SLC4A2 Anion exchange protein 2, Homo sapiens (entries 1 to 293 of 586)

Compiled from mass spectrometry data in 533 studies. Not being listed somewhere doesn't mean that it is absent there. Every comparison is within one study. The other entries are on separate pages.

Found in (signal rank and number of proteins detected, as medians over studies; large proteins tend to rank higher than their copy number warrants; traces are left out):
iPSC-derived retinal pigment epithelium; no. 1200 of 7600 (1 study)
A549 cells (Homo sapiens with Simian adenovirus Y25 with Severe acute respiratory syndrome coronavirus 2); no. 1100 of 6400 (1 study)
AML blasts; no. 960 of 5000 (1 study)
JHOC-5 cells; no. 1200 of 6900 (2 studies, 800 to 1600)
peripheral blood AML blasts; no. 1100 of 5500 (1 study)
retinal pigment epithelium; no. 1300 of 7100 (1 study)
skin tumor; no. 1300 of 6500 (1 study)
A549 cells (Homo sapiens with Human adenovirus C serotype 5); no. 1200 of 5600 (1 study)
mammary xenograft tumor (Homo sapiens with Mus musculus); no. 1500 of 8100 (1 study)
D283 Med cells; no. 1600 of 9600 (1 study)
Caco-2 cells; no. 1400 of 7100 (2 studies, 740 to 2100)
SK-MEL-28 cells; no. 1800 of 11000 (1 study)
esophagus; no. 1200 of 4700 (2 studies, 1100 to 1300)
IGROV1 cells; no. 1300 of 5200 (1 study)
peripheral blood leukemia cells; no. 1400 of 5600 (3 studies, 950 to 1900)
22Rv1 cells; no. 1400 of 5600 (6 studies, 800 to 3400)
ovarian clear cell carcinoma cells; no. 1500 of 6100 (1 study)
U251 cells; no. 1400 of 5400 (3 studies, 1100 to 1800)
A549-ACE2 cells (Homo sapiens with Severe acute respiratory syndrome-related coronavirus); no. 1500 of 5700 (1 study)
CD34+ bone marrow cells; no. 1300 of 4100 (1 study)
hematopoietic stem cells; no. 1200 of 3500 (1 study)
RKO cells; no. 1700 of 7000 (5 studies, 1200 to 3200)
A549-ACE2 cells; no. 1600 of 6000 (2 studies, 1500 to 1800)
THP-1 cells (Homo sapiens with Semliki Forest virus); no. 1500 of 4900 (1 study)
CaOV3 cells; no. 1500 of 5000 (1 study)
A549-ACE2 cells (Homo sapiens with Severe acute respiratory syndrome coronavirus 2); no. 1700 of 6000 (2 studies)
COR-L24 cells; no. 2000 of 8500 (1 study)
NCI-H23 cells; no. 1700 of 6100 (2 studies, 1100 to 2300)
LS174T cells; no. 1800 of 6000 (1 study)
MIA PaCa-2 cells; no. 1800 of 6100 (7 studies, 1400 to 3900)
ARPE-19 cells; no. 1800 of 6600 (2 studies, 1200 to 2500)
LM2 cells; no. 2000 of 7400 (1 study)
Huh7 cells (Homo sapiens with MERS coronavirus); no. 1900 of 6900 (1 study)
KURAMOCHI cells; no. 1700 of 5100 (1 study)
Flp-In T-REx 293 cells; no. 2100 of 8300 (1 study)
SW1710 cells; no. 1200 of 2500 (1 study)
HCCLM3 cells; no. 1800 of 5800 (1 study)
LNCaP AI cells; no. 2000 of 6700 (1 study)
A549-hACE2 cells (Homo sapiens with Severe acute respiratory syndrome coronavirus 2); no. 2000 of 6700 (1 study)
fibroblasts (Homo sapiens with Murine respirovirus); no. 2100 of 7300 (1 study)
Huh7 cells (Homo sapiens with Severe acute respiratory syndrome coronavirus 2); no. 2200 of 7600 (1 study)
A549-hACE2 cells; no. 2000 of 6700 (1 study)
OCI-AML3 cells; no. 1800 of 5100 (2 studies, 1200 to 2400)
K029A cells; no. 2100 of 6600 (1 study)
SW480 and SW620 cells; no. 1600 of 3700 (1 study)
U-87 MG cells; no. 2200 of 7400 (3 studies, 1900 to 2200)
OCI-Ly1 cells; no. 2300 of 7900 (1 study)
DU145 cells; no. 2000 of 6200 (2 studies, 2000 to 2100)
MDA-MB-468 cells; no. 2100 of 6700 (3 studies, 1700 to 2500)
1BR3-hTERT cells; no. 2200 of 7400 (1 study)
N/TERT-1 keratinocytes; no. 2200 of 6900 (1 study)
cultured breast cell line; no. 2200 of 6900 (1 study)
92-1 cells; no. 1500 of 2900 (1 study)
OVSAHO cells; no. 1900 of 5000 (1 study)
Ewing sarcoma cells; no. 2300 of 7300 (1 study)
SU.86.86 cells; no. 2400 of 7900 (1 study)
HT-29 cells; no. 2300 of 7100 (6 studies, 1600 to 4400)
HUVEC-CS cells; no. 2100 of 5900 (1 study)
MCF10A cells; no. 2400 of 7400 (3 studies, 1500 to 4900)
RPE-1 cells; no. 1900 of 4600 (1 study)
Huh7 cells; no. 2400 of 7400 (9 studies, middle half 2100 to 3500)
ovarian tumor; no. 2400 of 7300 (3 studies, 2400 to 2700)
liver; no. 2200 of 6300 (4 studies, 1400 to 3700)
SK-MEL-239 cells; no. 1900 of 4700 (1 study)
BT-549 cells; no. 2400 of 7200 (2 studies, 1600 to 3200)
pancreatic cancer cells; no. 2200 of 5900 (2 studies)
glioblastoma cells; no. 2700 of 8700 (2 studies, 2500 to 2800)
platelets; no. 1800 of 3800 (2 studies, 1300 to 2200)
A549 cells; no. 2300 of 6500 (23 studies, middle half 1900 to 2500)
gastric cancer cell lines; no. 2500 of 7500 (1 study)
A549 cells (Homo sapiens with Severe acute respiratory syndrome coronavirus 2); no. 2000 of 4500 (3 studies, 1900 to 2300)
1321N1 cells; no. 3000 of 11000 (1 study)
A549 cells (Homo sapiens with Influenza B virus); no. 2100 of 5300 (1 study)
monocyte-derived macrophages; no. 2200 of 5700 (4 studies, 1600 to 3400)
KM12C cells; no. 2400 of 6800 (1 study)
NUGC-4 cells; no. 1400 of 2300 (1 study)
CD34+ hematopoietic stem/progenitor cells; no. 2500 of 7000 (1 study)
prostate cancer cells; no. 2300 of 5800 (2 studies, 1200 to 3500)
tumor; no. 2400 of 6200 (1 study)
A-498 cells; no. 2600 of 7400 (1 study)
NUGC cells; no. 1500 of 2200 (1 study)
MM.1S cells; no. 2500 of 6800 (5 studies, 1900 to 4800)
pancreas; no. 2400 of 6200 (1 study)
293T cells; no. 2700 of 7600 (1 study)
MEL202 R625G-DEG cells; no. 2800 of 7900 (1 study)
UPMD2 cells; no. 1800 of 3200 (1 study)
prostate tumor orthograft (Homo sapiens with Mus musculus); no. 1700 of 3000 (1 study)
A2780 cells; no. 2700 of 7300 (3 studies, 1600 to 4500)
293T cells (Homo sapiens with Severe acute respiratory syndrome coronavirus 2); no. 2700 of 7600 (1 study)
GSC456 glioblastoma stem cells; no. 2600 of 7000 (1 study)
Huh7 cells (Homo sapiens with SARS coronavirus); no. 2500 of 6500 (1 study)
NB1 cells; no. 2900 of 8300 (2 studies, 1600 to 4200)
Capan-2 cells; no. 2200 of 4900 (1 study)
valve interstitial cells; no. 2800 of 7600 (1 study)
GP2d cells; no. 2500 of 6200 (1 study)
MNT-1 cells; no. 2400 of 5800 (2 studies, 2100 to 2800)
kidney; no. 2600 of 6400 (1 study)
U937 cells; no. 2500 of 5800 (5 studies, 1800 to 4400)
A549 cells (Homo sapiens with Influenza A virus); no. 2800 of 7100 (4 studies, 1400 to 4200)
HFFF-TERT fibroblasts (Homo sapiens with human cytomegalovirus); no. 2800 of 7300 (1 study)
Calu-3 cells (Homo sapiens with Severe acute respiratory syndrome coronavirus 2); no. 2800 of 7400 (3 studies, 2000 to 3900)
macrophages; no. 2100 of 3900 (1 study)
Calu-3 cells; no. 2900 of 7400 (2 studies, 1900 to 3800)
iris; no. 1700 of 2800 (1 study)
blood neutrophils; no. 2100 of 4000 (3 studies, 130 to 3300)
Ramos cells; no. 2700 of 6700 (2 studies, 2500 to 3000)
MKN45 cells; no. 1700 of 2400 (1 study)
OV231 cells; no. 2800 of 7200 (1 study)
MFM223 and MDA-MB-231 cells; no. 2800 of 6900 (1 study)
Caco-2 cells (Homo sapiens with Severe acute respiratory syndrome coronavirus 2); no. 2600 of 6100 (2 studies, 2100 to 3200)
melanoma cells; no. 2900 of 7400 (1 study)
A673 cells; no. 2700 of 6300 (1 study)
fibroblasts (Homo sapiens with Human betaherpesvirus 5); no. 2800 of 6900 (1 study)
ML-2 cells; no. 2600 of 5800 (1 study)
SNU-C5 cells; no. 3100 of 8000 (1 study)
SNU-C5 cells (Homo sapiens with Escherichia coli); no. 3300 of 9100 (1 study)
PC-3 cells; no. 3000 of 7500 (5 studies, 2200 to 5200)
Panc-1 cells; no. 2800 of 6600 (5 studies, 2400 to 3700)
NCI-H2030 cells; no. 3200 of 7900 (1 study)
A375 cells; no. 3100 of 7400 (4 studies, 2400 to 3400)
fibroblasts; no. 3100 of 7300 (3 studies, 2200 to 3800)
MCF7 cells; no. 3100 of 7200 (13 studies, middle half 2800 to 3500)
UT-7 cells; no. 2800 of 5900 (1 study)
cultured cancer cells; no. 3300 of 8300 (1 study)
T24 cells; no. 3200 of 7700 (2 studies, 2000 to 4400)
OCI-AML2 cells; no. 2900 of 6100 (1 study)
SW620 cells; no. 3100 of 6800 (3 studies, 990 to 4000)
renal proximal tubular epithelial cells; no. 3200 of 7500 (1 study)
renal proximal tubular epithelial cells (Homo sapiens with BK polyomavirus); no. 3200 of 7500 (1 study)
PEO1 cells; no. 3000 of 6300 (1 study)
osteosarcoma cells; no. 3100 of 7100 (1 study)
Flp-In 293 cells; no. 3300 of 7700 (1 study)
T cells; no. 2700 of 5300 (2 studies, 2600 to 2900)
NCI-H929 cells; no. 3500 of 8500 (1 study)
HD-MB03 cells; no. 2500 of 4300 (2 studies, 2000 to 3000)
bladder cancer cell lines; no. 2700 of 4900 (1 study)
JJN-3 cells; no. 3500 of 8400 (1 study)
mesenchymal stem cells; no. 3300 of 7200 (2 studies, 3200 to 3300)
anterior lens capsule; no. 2800 of 5500 (1 study)
Hs 578T cells; no. 2900 of 5800 (1 study)
monocytes; no. 2400 of 3900 (1 study)
PL-21 cells; no. 2900 of 5700 (1 study)
LX-2 cells; no. 3300 of 7300 (2 studies, 1900 to 4800)
metastatic pancreatic ductal adenocarcinoma tumor; no. 3300 of 7000 (1 study)
LNCaP cells; no. 3100 of 6300 (5 studies, 2200 to 3600)
U1 cells (Homo sapiens with Human immunodeficiency virus 1); no. 3200 of 6400 (1 study)
MelJuSo cells; no. 3200 of 6700 (1 study)
CD8+ CAR-T cells; no. 3100 of 6400 (1 study)
hTERT RPE-1 cells; no. 3500 of 7800 (2 studies, 2300 to 4700)
differentiated neurons; no. 2200 of 3200 (1 study)
MOLM-13 cells; no. 3400 of 7600 (2 studies, 2800 to 4100)
HK-2 cells (Homo sapiens with Severe acute respiratory syndrome coronavirus 2); no. 2600 of 4300 (1 study)
WM239A cells; no. 3300 of 7200 (1 study)
BE(2)-C cells; no. 3400 of 7400 (1 study)
proximal tubular epithelial cells; no. 3200 of 6400 (1 study)
MDA-MB-231 cells; no. 3200 of 6400 (9 studies, middle half 2600 to 3600)
HL-60 cells; no. 3000 of 5700 (3 studies, 2500 to 3900)
iPSC-derived astrocytes (Homo sapiens with JC polyomavirus); no. 3500 of 7600 (1 study)
blood; no. 2300 of 3400 (1 study)
HCT116 cells; no. 3300 of 6700 (16 studies, middle half 2900 to 3800)
head and neck squamous cell carcinoma tumor; no. 3900 of 9200 (1 study)
SW480 cells; no. 3600 of 7900 (5 studies, 2700 to 5400)
451Lu cells; no. 2500 of 4000 (1 study)
T-REx-293 cells; no. 3800 of 8900 (1 study)
HEK293T cells; no. 3400 of 7000 (20 studies, middle half 2900 to 4300)
KM12 cells; no. 3000 of 5500 (2 studies, 2300 to 3800)
naive pluripotent stem cells; no. 2700 of 4300 (1 study)
KYSE-270 cells; no. 3800 of 8300 (1 study)
HEK293 cells; no. 3500 of 7200 (18 studies, middle half 2700 to 4300)
HCT-15 cells; no. 3200 of 5900 (2 studies, 3000 to 3400)
Ishikawa cells; no. 3100 of 5400 (2 studies, 2600 to 3500)
HFF-1 cells (Homo sapiens with Human betaherpesvirus 5); no. 3000 of 5100 (1 study)
RC-K8 cells; no. 3700 of 7800 (1 study)
LM3 cells; no. 3000 of 5300 (1 study)
giant cell tumor of bone cells; no. 3500 of 7000 (1 study)
hESC-derived organoids; no. 3600 of 7200 (1 study)
embryonic stem cells; no. 3800 of 8100 (4 studies, 2700 to 6500)
UM-UC-3 cells; no. 3100 of 5200 (1 study)
cerebral organoids; no. 3600 of 6800 (3 studies, 2700 to 4500)
bile duct; no. 2900 of 4600 (1 study)
HEL92.1.7 cells; no. 3300 of 5800 (1 study)
cancer cell lines; no. 3600 of 6900 (2 studies, 3300 to 3900)
HFFF-TERT fibroblasts (Homo sapiens with Human betaherpesvirus 5); no. 3800 of 7800 (1 study)
BeWo b30 cells; no. 2800 of 4000 (1 study)
BT-474 cells; no. 3400 of 6100 (3 studies, 3200 to 3900)
LS180 cells; no. 4500 of 11000 (1 study)
SKOV3-IP1 cells; no. 3500 of 6300 (1 study)
AsPC-1 cells; no. 3600 of 6700 (1 study)
VL-17A cells; no. 3400 of 6100 (1 study)
microglia; no. 3800 of 7200 (1 study)
MD55A3 cells; no. 3900 of 7700 (1 study)
patient-derived tumoroids; no. 3700 of 6600 (1 study)
HepG2 cells; no. 3900 of 7700 (13 studies, middle half 3200 to 4800)
AML cells; no. 3400 of 5700 (2 studies, 2400 to 4400)
HPNE cells; no. 3200 of 4900 (1 study)
iPSC-derived macrophages; no. 3300 of 5300 (3 studies, 2500 to 4700)
H441 cells; no. 3900 of 7600 (1 study)
granulosa cells; no. 3400 of 5700 (1 study)
GAMG cells; no. 3800 of 7000 (2 studies, 3200 to 4400)
aortic smooth muscle cells; no. 3300 of 5300 (1 study)
K562 cells; no. 3900 of 7300 (9 studies, middle half 2500 to 4700)
THP-1 macrophages; no. 3400 of 5500 (2 studies, 3200 to 3600)
KG-1a cells; no. 3500 of 6000 (1 study)
SEM cells; no. 4100 of 8100 (1 study)
KMS-34 cells; no. 3100 of 4700 (1 study)
Hep3B2.1-7 cells; no. 3700 of 6600 (1 study)
LGG275 astrocytoma cells; no. 3400 of 5300 (1 study)
SW1463 cells; no. 4300 of 8600 (1 study)
CD4+ T cells; no. 4100 of 7700 (2 studies, 3500 to 4700)
synovial membrane; no. 3900 of 7000 (1 study)
MV4-11 cells; no. 3900 of 7000 (4 studies, 3500 to 4600)
BLM cells; no. 4100 of 7700 (1 study)
THP-1 cells; no. 3600 of 5900 (7 studies, 1100 to 4200)
PSN1 cells; no. 4400 of 8900 (1 study)
HT-1080 cells; no. 4300 of 8500 (2 studies, 4100 to 4600)
EOL-1 cells; no. 3600 of 5900 (1 study)
HAP1 cells; no. 4000 of 7200 (7 studies, 2900 to 6400)
lung; no. 4700 of 9800 (2 studies, 4500 to 4900)
SNU-423 cells; no. 3800 of 6600 (1 study)
SD-1 cells; no. 3600 of 5700 (1 study)
kidney tubular epithelial cells; no. 4600 of 9200 (1 study)
SK-N-BE(2) cells; no. 3700 of 6000 (1 study)
iPSC-derived microglia; no. 3900 of 6700 (2 studies, 3700 to 4100)
hepatic stellate cells; no. 3800 of 6400 (1 study)
dermal fibroblasts; no. 3800 of 6100 (4 studies, 3000 to 5700)
OVCAR-3 cells; no. 4500 of 8700 (2 studies, 4000 to 4900)
peripheral blood mononuclear cells; no. 3900 of 6500 (2 studies, 3400 to 4400)
SH-SY5Y cells; no. 4500 of 8700 (3 studies, 2600 to 5400)
DLD-1 cells; no. 4700 of 9300 (2 studies, 4200 to 5100)
SET-2 cells; no. 3700 of 5900 (1 study)
IMR-90 cells; no. 4200 of 7500 (1 study)
iPSC-derived astrocytes; no. 4000 of 6900 (3 studies, 3400 to 4500)
HEK293T cells (Homo sapiens with Severe acute respiratory syndrome coronavirus 2); no. 3500 of 5200 (1 study)
colorectal tumor; no. 4900 of 10000 (1 study)
HPAC cells; no. 3800 of 6100 (1 study)
T47D cells; no. 4100 of 6900 (1 study)
HFFF2 cells (Homo sapiens with Human betaherpesvirus 5); no. 4100 of 6800 (1 study)
Mast97 cells; no. 4600 of 8700 (1 study)
NCI-H660 cells; no. 4800 of 9500 (1 study)
osteoblasts; no. 4200 of 7100 (1 study)
pancreatic tumor; no. 4500 of 8200 (2 studies, 4300 to 4700)
MCF7 and T47D cells; no. 4300 of 7400 (1 study)
Kasumi-1 cells; no. 3800 of 5900 (1 study)
JeKo-1 cells; no. 3700 of 5500 (1 study)
T-ALL cells; no. 4300 of 7500 (1 study)
HUVEC; no. 4600 of 8500 (3 studies, 3700 to 5200)
induced pluripotent stem cells; no. 4400 of 7700 (8 studies, middle half 3400 to 5200)
SUM159PT cells; no. 4200 of 7200 (1 study)
fibroblasts (Homo sapiens with human cytomegalovirus); no. 4100 of 6600 (1 study)
PLB-985 cells; no. 3900 of 5900 (1 study)
BT-20 cells; no. 4500 of 8100 (1 study)
lung adenocarcinoma cells; no. 4200 of 7100 (2 studies, 3700 to 4800)
trophectoderm-like cells; no. 4700 of 8600 (1 study)
KBM-7 cells; no. 4400 of 7500 (1 study)
TEX cells; no. 4200 of 6800 (1 study)
kidney endothelial cells; no. 4700 of 8500 (1 study)
cancer-associated fibroblasts; no. 4100 of 6400 (1 study)
pleura; no. 3800 of 5500 (1 study)
aortic endothelial cells; no. 4800 of 8600 (1 study)
bone marrow mesenchymal stromal cells; no. 3900 of 5800 (1 study)
SK-MEL-2 cells; no. 4700 of 8000 (1 study)
foreskin fibroblasts; no. 4400 of 7200 (1 study)
RS4;11 cells; no. 4000 of 5800 (1 study)
lung endothelial cells; no. 4800 of 8500 (1 study)
NB4 cells; no. 4100 of 6000 (1 study)
NALM-6 cells; no. 4700 of 8100 (1 study)
brain endothelial cells; no. 4900 of 8500 (1 study)
embryoid bodies; no. 4500 of 7200 (1 study)
bone marrow mesenchymal stem cells; no. 4500 of 7100 (1 study)
KCNR cells; no. 5000 of 8700 (1 study)
KM12SM cells; no. 4400 of 6700 (1 study)
kidney tubulointerstitium; no. 4400 of 6800 (1 study)
germinal vesicle oocytes; no. 4200 of 6000 (1 study)
cholangiocytes; no. 4700 of 7500 (1 study)
placenta barrier model; no. 4600 of 7200 (1 study)
Merkel cell carcinoma xenograft tumor (Homo sapiens with Mus musculus); no. 5700 of 11000 (1 study)
breast tumor; no. 4600 of 6700 (1 study)
glioma stem cells; no. 5200 of 8500 (2 studies, 4500 to 5900)
OV81.2 cells; no. 4800 of 7200 (1 study)
blood outgrowth endothelial cells; no. 5200 of 8300 (1 study)
Jurkat cells; no. 5200 of 8300 (2 studies, 5000 to 5300)
MEG-01 cells; no. 4900 of 7400 (1 study)
endothelial colony forming cells; no. 5200 of 8300 (1 study)
colon organoids; no. 4700 of 6800 (1 study)
medulloblastoma; no. 5200 of 8200 (1 study)
U2OS cells; no. 5200 of 8300 (4 studies, 4200 to 6000)
medulloblastoma tumor; no. 5200 of 8300 (1 study)
iPSC-derived cardiomyocytes; no. 6000 of 11000 (1 study)
pancreatic neuroendocrine neoplasm; no. 4900 of 7000 (1 study)
NCI-H1975 cells; no. 5200 of 7900 (1 study)
articular chondrocytes; no. 5000 of 7200 (1 study)
liver endothelial cells; no. 5400 of 8400 (1 study)
MAST109 cells; no. 5500 of 8700 (1 study)